Schizosaccharomyces pombe Universal stress protein A family protein C25B2.10 (SPBC25B2.10)

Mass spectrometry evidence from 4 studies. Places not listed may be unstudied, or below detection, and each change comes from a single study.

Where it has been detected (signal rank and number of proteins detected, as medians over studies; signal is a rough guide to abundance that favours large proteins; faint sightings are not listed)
cultured cells; rank 1600 of 3000 (2 studies, 1200 to 2000)

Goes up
thiamine (3 h, slp1 repression) vs no thiamine (3 h) [fission yeast p41-nmt1:slp1 cells grown in EMM]: 1.6x (n=4)
thiamine (4 h, slp1 repression) vs 0 h [fission yeast p41-nmt1:slp1 cells grown in EMM]: 1.8x (n=4)
thiamine (5 h, slp1 repression) vs 0 h [fission yeast p41-nmt1:slp1 cells grown in EMM]: 1.9x (n=4)
thiamine (6 h, slp1 repression) vs 0 h [fission yeast p41-nmt1:slp1 cells grown in EMM]: 2.3x (n=4)
phosphate-free medium for 4 h vs before starvation [Schizosaccharomyces pombe whole-cell lysates]: 1.4x
phosphate-free medium for 8 h vs before starvation [Schizosaccharomyces pombe whole-cell lysates]: 1.9x
phosphate-free medium for 12 h vs before starvation [Schizosaccharomyces pombe whole-cell lysates]: 2.2x
phosphate-free medium for 24 h vs before starvation [Schizosaccharomyces pombe whole-cell lysates]: 2.7x